# Bordetella pertussis BP1320 – Pyridoxal phosphate homeostasis protein [Q7VYK5]

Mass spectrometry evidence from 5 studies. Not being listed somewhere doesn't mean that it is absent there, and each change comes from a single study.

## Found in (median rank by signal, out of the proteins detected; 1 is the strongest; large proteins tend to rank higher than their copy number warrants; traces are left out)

cultured cells [#500 of 1500 (4 studies, 360 to 590)]

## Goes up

iron-depleted vs iron-replete medium, wild type, in Bordetella pertussis Tohama I cultured in Steiner-Scholte medium: 2.5x (n=4)
iron-depleted vs iron-replete medium, hfq mutant, in Bordetella pertussis Tohama I cultured in Steiner-Scholte medium: 13x (n=4)
18 h 45 min vs 12 h of batch culture, in Bordetella pertussis Tohama I cells from batch bioreactor cultures in chemically defined Stainer-Scholte-derived medium: 1.8x (n=3)

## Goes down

hfq deletion vs wild type, both in iron-replete medium, in Bordetella pertussis Tohama I cultured in Steiner-Scholte medium: 4x (n=4)